## Neurospora crassa Small ribosomal subunit protein bS6m (mrp17)

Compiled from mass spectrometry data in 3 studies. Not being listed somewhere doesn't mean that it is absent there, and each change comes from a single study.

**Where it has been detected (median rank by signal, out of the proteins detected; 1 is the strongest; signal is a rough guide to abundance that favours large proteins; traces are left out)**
* cultured cells	no. 1700 of 3200 (2 studies, 1200 to 2200)
* conidia	no. 2200 of 3600 (1 study)
* mycelium	no. 2200 of 3600 (1 study)